Small ribosomal subunit protein mS23 (RSM25) in Saccharomyces cerevisiae

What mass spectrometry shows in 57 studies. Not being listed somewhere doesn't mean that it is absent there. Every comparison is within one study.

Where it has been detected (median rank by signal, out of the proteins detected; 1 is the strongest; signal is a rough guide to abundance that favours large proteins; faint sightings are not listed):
- cultured cells [no. 1700 of 3700 (43 studies, middle half 1400 to 2100)]
- colonies [no. 1600 of 2500 (1 study)]

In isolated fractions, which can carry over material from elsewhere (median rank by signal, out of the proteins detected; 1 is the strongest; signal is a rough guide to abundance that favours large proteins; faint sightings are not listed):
- cultured cells, mitochondria [no. 200 of 2600 (7 studies, 110 to 570)]
- cultured cells, 3,000 g pellet [no. 630 of 3900 (1 study)]
- cultured cells, 1,000 g pellet [no. 700 of 3900 (1 study)]

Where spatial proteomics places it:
- mitochondrion [yeast cells]

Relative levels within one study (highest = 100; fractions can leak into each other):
- fractions of cultured cells: 3,000 g pellet 100, 1,000 g pellet 86, 6,000 g pellet 20

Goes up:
- Zeocin vs untreated, in wild-type cells, in chromatin fraction of alpha-factor G1-arrested Saccharomyces cerevisiae cells: 1.3× (n=3)
- 48 h vs 24 h of growth, wild type, in Saccharomyces cerevisiae whole-cell lysates from liquid culture: quantified only in WT 48 h (n=4)
- ethanol vs glucose as carbon source, wild type, in Saccharomyces cerevisiae cells: 2.1× (n=4)

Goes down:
- 46 °C for 30 min vs 25 °C, in soluble fraction of Saccharomyces cerevisiae cultures: 3.3× (n=3)
- ups1Δ vs wild type, in Saccharomyces cerevisiae cells grown in synthetic complete glucose medium: 1.6× (n=4)
- 2 h recovery vs YPE growth, wild type, in Saccharomyces cerevisiae cells: 1.7× (n=3)
- 10 h vs 0 h in sporulation medium, in diploid SK1 budding yeast cells: 1.7× (n=3)
- 37 °C vs 23 °C in wild type, in mitochondria isolated from Saccharomyces cerevisiae YPH499 cells: 1.6× (n=4)

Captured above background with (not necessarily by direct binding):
- HA-PUB1 WT pull-down vs background control pull-down, in anti-HA pull-downs from Saccharomyces cerevisiae cell lysates: 130× (n=5)
- HA-PUB1 mutant N pull-down vs background control pull-down, in anti-HA pull-downs from Saccharomyces cerevisiae cell lysates: 4.9× (n=5)
- Phb2-FLAG pull-down vs untagged wild-type control, LDS elution, in anti-FLAG pull-downs from lysed mitochondria of Saccharomyces cerevisiae: 5.1× (n=3)